Title: CTHT_0057140 (Coatomer subunit zeta) in Chaetomium thermophilum

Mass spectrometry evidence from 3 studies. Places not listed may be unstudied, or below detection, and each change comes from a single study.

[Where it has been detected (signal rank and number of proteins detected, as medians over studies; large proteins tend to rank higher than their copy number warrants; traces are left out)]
- cultured cells — rank 1200 of 5000 (1 study)
- mycelium — rank 2400 of 3700 (1 study)

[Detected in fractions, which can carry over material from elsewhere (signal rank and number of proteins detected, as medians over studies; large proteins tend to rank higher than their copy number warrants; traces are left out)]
- cultured cells, high-molecular-weight SEC fractions — rank 220 of 3000 (1 study)